## ATP binding cassette subfamily E member 1 (ABCE1) in Sus scrofa

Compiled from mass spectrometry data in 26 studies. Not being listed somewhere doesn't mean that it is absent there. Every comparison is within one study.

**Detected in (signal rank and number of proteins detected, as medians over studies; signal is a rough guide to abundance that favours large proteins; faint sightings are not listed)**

  pituitary gland	rank 920 of 6400 (1 study)
  pancreatic ductal organoids	rank 1100 of 8300 (1 study)
  pancreas	rank 980 of 6500 (2 studies, 840 to 1100)
  longissimus dorsi muscle	rank 870 of 5100 (1 study)
  anterior pituitary cells	rank 1000 of 6400 (1 study)
  left ventricle	rank 1000 of 5000 (1 study)
  left atrium	rank 1100 of 5200 (1 study)
  right ventricle	rank 1200 of 5000 (1 study)
  granulosa cells	rank 1000 of 3700 (2 studies, 960 to 1000)
  skeletal muscle	rank 930 of 3000 (1 study)
  heart	rank 830 of 2400 (1 study)
  right atrium	rank 1200 of 5200 (1 study)
  liver	rank 1300 of 5600 (1 study)
  endometrium	rank 1200 of 5100 (1 study)
  oocytes	rank 720 of 1700 (1 study)
  peripheral blood mononuclear cells	rank 920 of 2800 (1 study)
  small intestine submucosa	rank 670 of 1300 (1 study)
  artery	rank 960 of 2100 (1 study)
  caudate nucleus	rank 1700 of 5100 (1 study)
  lung	rank 1600 of 4200 (2 studies, 1600 to 1700)
  airway leukocytes	rank 1200 of 2400 (1 study)
  lung lower lobe	rank 1500 of 3200 (1 study)
  vocal fold	rank 1000 of 1600 (1 study)
  breast	rank 1200 of 2200 (1 study)
  ileum	rank 1500 of 3300 (1 study)
  kidney	rank 1600 of 3300 (1 study)
  lung upper lobe	rank 1500 of 2900 (1 study)
  cecum	rank 1700 of 3500 (1 study)
  cerebral cortex	rank 1900 of 4600 (1 study)
  lung	rank 2000 of 4600 (1 study)
  duodenum	rank 1800 of 3500 (1 study)
  jejunum	rank 1900 of 3500 (1 study)
  distal colon	rank 1800 of 3200 (1 study)
  heart left ventricle	rank 2000 of 3500 (1 study)

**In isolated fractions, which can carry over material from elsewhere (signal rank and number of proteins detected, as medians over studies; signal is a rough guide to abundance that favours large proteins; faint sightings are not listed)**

  liver, microsomes	rank 530 of 1800 (1 study)

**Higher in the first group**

  6 months vs 0 months old, large-body Lijiang pigs [longissimus dorsi muscle of large-body Lijiang pigs]: 2× (n=3)
  6 months vs 0 months old, small-body Lijiang pigs [longissimus dorsi muscle of small-body Lijiang pigs]: 1.5× (n=3)

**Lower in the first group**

  Duchenne muscular dystrophy model (DMD exon 52 deletion) vs wild type [skeletal muscle (tibialis cranialis) of 3.5-month-old pigs]: 1.8× (n=3)